MYO9B Myosin IXB in Chlorocebus sabaeus

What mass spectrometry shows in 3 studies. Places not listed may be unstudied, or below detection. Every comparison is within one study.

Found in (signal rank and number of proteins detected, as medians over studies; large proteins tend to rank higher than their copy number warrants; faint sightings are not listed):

- Vero E6 cells [rank 1700 of 5100 (2 studies, 970 to 2500)]
- Vero E6 cells (Chlorocebus sabaeus with Severe acute respiratory syndrome coronavirus 2) [rank 1900 of 5200 (2 studies, 1500 to 2300)]
- COS-7 cells [rank 3900 of 7900 (1 study)]